## Chlorocebus sabaeus XRN2 5'-3' exoribonuclease [A0A0D9RFB4]

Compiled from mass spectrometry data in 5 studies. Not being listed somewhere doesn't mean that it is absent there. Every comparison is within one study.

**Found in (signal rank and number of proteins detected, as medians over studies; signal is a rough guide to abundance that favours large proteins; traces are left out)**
* Vero E6 cells  #520 of 5100 (2 studies, 450 to 590)
* Vero E6 cells (Chlorocebus sabaeus with Severe acute respiratory syndrome coronavirus 2)  #560 of 4300 (4 studies, 440 to 1100)
* COS-7 cells  #790 of 7900 (1 study)